DUF3598 domain-containing protein (C05D2.8) in Caenorhabditis elegans

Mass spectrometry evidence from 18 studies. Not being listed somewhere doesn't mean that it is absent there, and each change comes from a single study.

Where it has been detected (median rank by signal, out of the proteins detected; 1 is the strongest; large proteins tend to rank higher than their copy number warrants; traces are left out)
- intestine — #800 of 2100 (1 study)
- whole animal — #2200 of 5500 (2 studies, 2200 to 2300)
- young adult — #2400 of 5200 (2 studies, 1600 to 3200)
- larva — #2100 of 3300 (1 study)
- whole body — #2800 of 5100 (4 studies, 2200 to 3500)
- whole organism — #2800 of 4500 (5 studies, 1500 to 3500)

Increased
- single whole adult Caenorhabditis elegans worms; adult day 5 vs adult day 1: 2.1x (n=11)
- whole daf-2(e1370) mutant Caenorhabditis elegans larvae; L3 larvae (exiting dauer) vs dauer larvae: quantified only in L3 larva (n=3)

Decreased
- single whole adult Caenorhabditis elegans worms; adult day 10 vs adult day 5: 2.2x (n=10)
- whole L1 larvae of Caenorhabditis elegans (wild type N2); UV-B (60 mJ/cm2, 6 h) vs mock treatment: 2.3x (n=5)
- insoluble protein aggregates from Caenorhabditis elegans; day 6 vs day 0, wild type: quantified only in wt D0 (n=3)

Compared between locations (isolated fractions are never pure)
- Caenorhabditis elegans; gonad vs intestine, single-worm tissue: quantified only in intestine, 1 worm (n=6)
- Caenorhabditis elegans; gonad vs intestine, tissue pooled from five worms: quantified only in intestine, 5 worms (n=4)
- Caenorhabditis elegans; gonad vs intestine: quantified only in intestine (n=3)